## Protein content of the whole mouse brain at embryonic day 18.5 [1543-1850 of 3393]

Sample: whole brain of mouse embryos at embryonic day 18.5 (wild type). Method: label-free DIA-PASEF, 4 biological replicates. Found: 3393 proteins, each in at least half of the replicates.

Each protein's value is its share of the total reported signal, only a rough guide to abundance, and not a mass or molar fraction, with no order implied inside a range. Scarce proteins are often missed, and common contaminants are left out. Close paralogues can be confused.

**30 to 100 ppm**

| Gene | Name |
| --- | --- |
| Aarsd1 | Alanyl-tRNA editing protein Aarsd1 |
| Abat | 4-aminobutyrate aminotransferase, mitochondrial |
| Abhd12 | Lysophosphatidylserine lipase ABHD12 |
| Acot9 | Acyl-coenzyme A thioesterase 9, mitochondrial |
| Acox1 | Peroxisomal acyl-coenzyme A oxidase 1 |
| Acsf2 | Medium-chain acyl-CoA ligase ACSF2, mitochondrial |
| Adprs | ADP-ribosylhydrolase ARH3 |
| Adrm1 | Proteasomal ubiquitin receptor ADRM1 |
| Agpat1 | 1-acyl-sn-glycerol-3-phosphate acyltransferase alpha |
| Aifm1 | Apoptosis-inducing factor 1, mitochondrial |
| Aip | AH receptor-interacting protein |
| Akr7a2 | Aflatoxin B1 aldehyde reductase member 2 |
| Akt1 | RAC-alpha serine/threonine-protein kinase |
| Akt3 | RAC-gamma serine/threonine-protein kinase |
| Aktip | AKT-interacting protein |
| Aldh3a2 | Aldehyde dehydrogenase family 3 member A2 |
| Aldh6a1 | Methylmalonate-semialdehyde/malonate-semialdehyde dehydrogenase [acylating], mitochondrial |
| Anapc1 | Anaphase-promoting complex subunit 1 |
| Ankfy1 | Rabankyrin-5 |
| Ap3s1 | AP-3 complex subunit sigma-1 |
| Apba1 | Amyloid-beta A4 precursor protein-binding family A member 1 |
| Appl1 | DCC-interacting protein 13-alpha |
| Arhgap35 | Rho GTPase-activating protein 35 |
| Armcx3 | Armadillo repeat-containing X-linked protein 3 |
| Arpc5l | Actin-related protein 2/3 complex subunit 5-like protein |
| Arvcf | Splicing regulator ARVCF |
| Asrgl1 | Isoaspartyl peptidase/L-asparaginase |
| Atad3a | ATPase family AAA domain-containing protein 3A |
| Atl2 | Atlastin-2 |
| Atp2a3 | Sarcoplasmic/endoplasmic reticulum calcium ATPase 3 |
| Atp5pd | ATP synthase peripheral stalk subunit d, mitochondrial |
| Atp6v1d | V-type proton ATPase subunit D |
| Atp6v1g1 | V-type proton ATPase subunit G 1 |
| Atxn2l | Ataxin-2-like protein |
| Auh | Methylglutaconyl-CoA hydratase, mitochondrial |
| Babam1 | BRISC and BRCA1-A complex member 1 |
| Bag1 | BAG family molecular chaperone regulator 1 |
| Baiap2 | BAR/IMD domain-containing adapter protein 2 |
| Baz1b | Tyrosine-protein kinase BAZ1B |
| Bcl2l13 | Bcl-2-like protein 13 |
| Bin1 | Myc box-dependent-interacting protein 1 |
| Bpnt1 | 3'(2'),5'-bisphosphate nucleotidase 1 |
| Bsg | Basigin |
| Ca2 | Carbonic anhydrase 2 |
| Camk2d | Calcium/calmodulin-dependent protein kinase type II subunit delta |
| Camk4 | Calcium/calmodulin-dependent protein kinase type IV |
| Capns1 | Calpain small subunit 1 |
| Cars1 | Cysteine--tRNA ligase, cytoplasmic |
| Cbx5 | Chromobox protein homolog 5 |
| Cd81 | CD81 antigen |
| Cdh2 | Cadherin-2 |
| Cdk5 | Cyclin-dependent kinase 5 |
| Celf1 | CUGBP Elav-like family member 1 |
| Cfdp1 | Craniofacial development protein 1 |
| Chd4 | Chromodomain-helicase-DNA-binding protein 4 |
| Chn1 | N-chimaerin |
| Chp1 | Calcineurin B homologous protein 1 |
| Ckm | Creatine kinase M-type |
| Clpp | ATP-dependent Clp protease proteolytic subunit, mitochondrial |
| Cltb | Clathrin light chain B |
| Cnot9 | CCR4-NOT transcription complex subunit 9 |
| Coil | Coilin |
| Commd7 | COMM domain-containing protein 7 |
| Comt | Catechol O-methyltransferase |
| Cops3 | COP9 signalosome complex subunit 3 |
| Cops5 | COP9 signalosome complex subunit 5 |
| Cpsf1 | Cleavage and polyadenylation specificity factor subunit 1 |
| Crbn | Protein cereblon |
| Crym | Ketimine reductase mu-crystallin |
| Csk | Tyrosine-protein kinase CSK |
| Csnk2b | Casein kinase II subunit beta |
| Ctnnd1 | Catenin delta-1 |
| Ctps2 | CTP synthase 2 |
| Cul2 | Cullin-2 |
| Cul3 | Cullin-3 |
| Cyc1 | Cytochrome c1, heme protein, mitochondrial |
| Cyfip2 | Cytoplasmic FMR1-interacting protein 2 |
| Czib | CXXC motif containing zinc binding protein |
| Dbnl | Drebrin-like protein |
| Dcakd | Dephospho-CoA kinase domain-containing protein |
| Dcc | Netrin receptor DCC |
| Dctn4 | Dynactin subunit 4 |
| Dcun1d1 | DCN1-like protein 1 |
| Ddhd1 | Phospholipase DDHD1 |
| Ddx19a | ATP-dependent RNA helicase DDX19A |
| Dgke | Diacylglycerol kinase epsilon |
| Dhx36 | ATP-dependent DNA/RNA helicase DHX36 |
| Diras2 | GTP-binding protein Di-Ras2 |
| Dkc1 | H/ACA ribonucleoprotein complex subunit DKC1 |
| Dlg3 | Disks large homolog 3 |
| Dnm2 | Dynamin-2 |
| Dnmt3a | DNA (cytosine-5)-methyltransferase 3A |
| Dnpep | Aspartyl aminopeptidase |
| Ecpas | Proteasome adapter and scaffold protein ECM29 |
| Edc4 | Enhancer of mRNA-decapping protein 4 |
| Eef1e1 | Eukaryotic translation elongation factor 1 epsilon-1 |
| Efnb1 | Ephrin-B1 |
| Eif2a | Eukaryotic translation initiation factor 2A |
| Eif3l | Eukaryotic translation initiation factor 3 subunit L |
| Eif4b | Eukaryotic translation initiation factor 4B |
| Emc1 | ER membrane protein complex subunit 1 |
| Emc4 | ER membrane protein complex subunit 4 |
| Eml4 | Echinoderm microtubule-associated protein-like 4 |
| Eps15l1 | Epidermal growth factor receptor substrate 15-like 1 |
| Erc2 | ERC protein 2 |
| Fam177a1 | Protein FAM177A1 |
| Fam241b | Protein FAM241B |
| Far1 | Fatty acyl-CoA reductase 1 |
| Fermt2 | Fermitin family homolog 2 |
| Fga | Fibrinogen alpha chain |
| Fgb | Fibrinogen beta chain |
| Fip1l1 | Pre-mRNA 3'-end-processing factor FIP1 |
| Flnb | Filamin-B |
| Fnbp1l | Formin-binding protein 1-like |
| Gaa | Lysosomal alpha-glucosidase |
| Gabrb2 | Gamma-aminobutyric acid receptor subunit beta-2 |
| Gapvd1 | GTPase-activating protein and VPS9 domain-containing protein 1 |
| Gcn1 | Stalled ribosome sensor GCN1 |
| Gfus | GDP-L-fucose synthase |
| Glg1 | Golgi apparatus protein 1 |
| Glyr1 | Cytokine-like nuclear factor N-PAC |
| Gmds | GDP-mannose 4,6 dehydratase |
| Gna13 | Guanine nucleotide-binding protein subunit alpha-13 |
| Gnb5 | Guanine nucleotide-binding protein subunit beta-5 |
| Gng3 | Guanine nucleotide-binding protein G(I)/G(S)/G(O) subunit gamma-3 |
| Gpm6b | Neuronal membrane glycoprotein M6-b |
| Gpx1 | Glutathione peroxidase 1 |
| Grk2 | Beta-adrenergic receptor kinase 1 |
| Gucy1a1 | Guanylate cyclase soluble subunit alpha-1 |
| Hap1 | Huntingtin-associated protein 1 |
| Hdlbp | Vigilin |
| Hibch | 3-hydroxyisobutyryl-CoA hydrolase, mitochondrial |
| Hnrnpll | Heterogeneous nuclear ribonucleoprotein L-like |
| Hspa2 | Heat shock-related 70 kDa protein 2 |
| Igbp1 | Immunoglobulin-binding protein 1 |
| Igf2bp3 | Insulin-like growth factor 2 mRNA-binding protein 3 |
| Itih2 | Inter-alpha-trypsin inhibitor heavy chain H2 |
| Itsn1 | Intersectin-1 |
| Iws1 | Protein IWS1 homolog |
| L2hgdh | L-2-hydroxyglutarate dehydrogenase, mitochondrial |
| Lamtor1 | Ragulator complex protein LAMTOR1 |
| Lap3 | Cytosol aminopeptidase |
| Lbh | Protein LBH |
| Lcp1 | Plastin-2 |
| Lin7a | Protein lin-7 homolog A |
| Lman1 | Protein ERGIC-53 |
| Lrrc40 | Leucine-rich repeat-containing protein 40 |
| Lss | Lanosterol synthase |
| Luc7l3 | Luc7-like protein 3 |
| Lztfl1 | Leucine zipper transcription factor-like protein 1 |
| Map7d2 | MAP7 domain-containing protein 2 |
| Mapre2 | Microtubule-associated protein RP/EB family member 2 |
| Mark3 | MAP/microtubule affinity-regulating kinase 3 |
| Mbd3 | Methyl-CpG-binding domain protein 3 |
| Me1 | NADP-dependent malic enzyme |
| Mest | Mesoderm-specific transcript protein |
| Mgst3 | Glutathione S-transferase 3, mitochondrial |
| Mpp2 | MAGUK p55 subfamily member 2 |
| Mras | Ras-related protein M-Ras |
| Mrpl21 | Large ribosomal subunit protein bL21m |
| Mrps26 | Small ribosomal subunit protein mS26 |
| Msi1 | RNA-binding protein Musashi homolog 1 |
| Msi2 | RNA-binding protein Musashi homolog 2 |
| Msto1 | Protein misato homolog 1 |
| Mta1 | Metastasis-associated protein MTA1 |
| Mtap | S-methyl-5'-thioadenosine phosphorylase |
| Mtch2 | Mitochondrial carrier homolog 2 |
| Mtfr1l | Mitochondrial fission regulator 1-like |
| Mtnd1 | NADH-ubiquinone oxidoreductase chain 1 |
| Mtor | Serine/threonine-protein kinase mTOR |
| Myo1b | Unconventional myosin-Ib |
| Ncbp1 | Nuclear cap-binding protein subunit 1 |
| Ndufa11 | NADH dehydrogenase [ubiquinone] 1 alpha subcomplex subunit 11 |
| Ndufa7 | NADH dehydrogenase [ubiquinone] 1 alpha subcomplex subunit 7 |
| Ndufaf3 | NADH dehydrogenase [ubiquinone] 1 alpha subcomplex assembly factor 3 |
| Nfasc | Neurofascin |
| Nit2 | Omega-amidase NIT2 |
| Nmral1 | NmrA-like family domain-containing protein 1 |
| Nmt2 | Glycylpeptide N-tetradecanoyltransferase 2 |
| Nomo1 | BOS complex subunit NOMO1 |
| Npl | N-acetylneuraminate lyase |
| Nploc4 | Nuclear protein localization protein 4 homolog |
| Nt5dc3 | 5'-nucleotidase domain-containing protein 3 |
| Nxn | Nucleoredoxin |
| Oat | Ornithine aminotransferase, mitochondrial |
| Pacs2 | Phosphofurin acidic cluster sorting protein 2 |
| Pak3 | Serine/threonine-protein kinase PAK 3 |
| Pals2 | Protein PALS2 |
| Parp1 | Poly [ADP-ribose] polymerase 1 |
| Pcyt1b | Choline-phosphate cytidylyltransferase B |
| Pdcd10 | Programmed cell death protein 10 |
| Pde10a | cAMP and cAMP-inhibited cGMP 3',5'-cyclic phosphodiesterase 10A |
| Pdk1 | [Pyruvate dehydrogenase (acetyl-transferring)] kinase isozyme 1, mitochondrial |
| Pepd | Xaa-Pro dipeptidase |
| Picalm | Phosphatidylinositol-binding clathrin assembly protein |
| Pik3r4 | Phosphoinositide 3-kinase regulatory subunit 4 |
| Pip4k2b | Phosphatidylinositol 5-phosphate 4-kinase type-2 beta |
| Plec | Plectin |
| Plppr4 | Phospholipid phosphatase-related protein type 4 |
| Plxna4 | Plexin-A4 |
| Plxnb2 | Plexin-B2 |
| Pnp | Purine nucleoside phosphorylase |
| Podxl2 | Podocalyxin-like protein 2 |
| Pogz | Pogo transposable element with ZNF domain |
| Ppm1a | Protein phosphatase 1A |
| Ppp4c | Serine/threonine-protein phosphatase 4 catalytic subunit |
| Prepl | Prolyl endopeptidase-like |
| Prkcb | Protein kinase C beta type |
| Prp4k | Serine/threonine-protein kinase PRP4 homolog |
| Prpf31 | U4/U6 small nuclear ribonucleoprotein Prp31 |
| Prpsap1 | Phosphoribosyl pyrophosphate synthase-associated protein 1 |
| Psd2 | PH and SEC7 domain-containing protein 2 |
| Psmd6 | 26S proteasome non-ATPase regulatory subunit 6 |
| Psme2 | Proteasome activator complex subunit 2 |
| Ptcd3 | Small ribosomal subunit protein mS39 |
| Ptges2 | Prostaglandin E synthase 2 |
| Ptk7 | Inactive tyrosine-protein kinase 7 |
| Ptprd | Receptor-type tyrosine-protein phosphatase delta |
| Ptrh2 | Peptidyl-tRNA hydrolase 2, mitochondrial |
| Purb | Transcriptional regulator protein Pur-beta |
| Qars1 | Glutamine--tRNA ligase |
| Rab33a | Ras-related protein Rab-33A |
| Rab5b | Ras-related protein Rab-5B |
| Rab6b | Ras-related protein Rab-6B |
| Rab9a | Ras-related protein Rab-9A |
| Rab9b | Ras-related protein Rab-9B |
| Rabl6 | Rab-like protein 6 |
| Rap2b | Ras-related protein Rap-2b |
| Rbm12 | RNA-binding protein 12 |
| Rbm14 | RNA-binding protein 14 |
| Rcn3 | Reticulocalbin-3 |
| Rdh11 | Retinol dehydrogenase 11 |
| Reep1 | Receptor expression-enhancing protein 1 |
| Reep2 | Receptor expression-enhancing protein 2 |
| Relch | RAB11-binding protein RELCH |
| Ric8a | Chaperone Ric-8A |
| Robo2 | Roundabout homolog 2 |
| Rps21 | Small ribosomal subunit protein eS21 |
| Rps5 | Small ribosomal subunit protein uS7 |
| Rwdd1 | RWD domain-containing protein 1 |
| Samm50 | Sorting and assembly machinery component 50 homolog |
| Sbf1 | Myotubularin-related protein 5 |
| Scyl2 | SCY1-like protein 2 |
| Sdr39u1 | Epimerase family protein SDR39U1 |
| Sec13 | Protein SEC13 homolog |
| Serpine2 | Glia-derived nexin |
| Sh3bgrl3 | SH3 domain-binding glutamic acid-rich-like protein 3 |
| Sh3glb1 | Endophilin-B1 |
| Slc12a5 | Solute carrier family 12 member 5 |
| Slc1a2 | Excitatory amino acid transporter 2 |
| Slc1a3 | Excitatory amino acid transporter 1 |
| Slc6a9 | Sodium- and chloride-dependent glycine transporter 1 |
| Slc8a1 | Sodium/calcium exchanger 1 |
| Smarca5 | SWI/SNF-related matrix-associated actin-dependent regulator of chromatin subfamily A member 5 |
| Smpd3 | Sphingomyelin phosphodiesterase 3 |
| Smu1 | WD40 repeat-containing protein SMU1 |
| Snf8 | Vacuolar-sorting protein SNF8 |
| Snrpf | Small nuclear ribonucleoprotein F |
| Snx27 | Sorting nexin-27 |
| Spag7 | Sperm-associated antigen 7 |
| Spast | Spastin |
| Srgap1 | SLIT-ROBO Rho GTPase-activating protein 1 |
| Srgap2 | SLIT-ROBO Rho GTPase-activating protein 2 |
| Srpk2 | SRSF protein kinase 2 |
| Srrm1 | Serine/arginine repetitive matrix protein 1 |
| Stk24 | Serine/threonine-protein kinase 24 |
| Stk4 | Serine/threonine-protein kinase 4 |
| Strip1 | Striatin-interacting protein 1 |
| Strn4 | Striatin-4 |
| Sugp2 | SURP and G-patch domain-containing protein 2 |
| Taok2 | Serine/threonine-protein kinase TAO2 |
| Tbrg4 | FAST kinase domain-containing protein 4 |
| Tcea1 | Transcription elongation factor A protein 1 |
| Tigar | Fructose-2,6-bisphosphatase TIGAR |
| Timm44 | Mitochondrial import inner membrane translocase subunit TIM44 |
| Tln2 | Talin-2 |
| Tmed2 | Transmembrane emp24 domain-containing protein 2 |
| Tmed4 | Transmembrane emp24 domain-containing protein 4 |
| Tmem126a | Transmembrane protein 126A |
| Tnpo1 | Transportin-1 |
| Tom1l2 | TOM1-like protein 2 |
| Tomm34 | Mitochondrial import receptor subunit TOM34 |
| Trappc4 | Trafficking protein particle complex subunit 4 |
| Trappc9 | Trafficking protein particle complex subunit 9 |
| Trim46 | Tripartite motif-containing protein 46 |
| Trim9 | E3 ubiquitin-protein ligase TRIM9 |
| Trio | Triple functional domain protein |
| Trnt1 | CCA tRNA nucleotidyltransferase 1, mitochondrial |
| Tsg101 | Tumor susceptibility gene 101 protein |
| Twf1 | Twinfilin-1 |
| U2surp | U2 snRNP-associated SURP motif-containing protein |
| Uba5 | Ubiquitin-like modifier-activating enzyme 5 |
| Uba6 | Ubiquitin-like modifier-activating enzyme 6 |
| Ube2h | Ubiquitin-conjugating enzyme E2 H |
| Ube2l3 | Ubiquitin-conjugating enzyme E2 L3 |
| Ubqln4 | Ubiquilin-4 |
| Ubr4 | E3 ubiquitin-protein ligase UBR4 |
| Uchl5 | Ubiquitin carboxyl-terminal hydrolase isozyme L5 |
| Ugp2 | UTP--glucose-1-phosphate uridylyltransferase |
| Usp39 | Ubiquitin carboxyl-terminal hydrolase 39 |
| Vcam1 | Vascular cell adhesion protein 1 |
| Vcan | Versican core protein |
| Vps11 | Vacuolar protein sorting-associated protein 11 homolog |
| Vps28 | Vacuolar protein sorting-associated protein 28 homolog |
| Washc4 | WASH complex subunit 4 |
| Wbp11 | WW domain-binding protein 11 |
| Wdr13 | WD repeat-containing protein 13 |
| Znf326 | DBIRD complex subunit ZNF326 |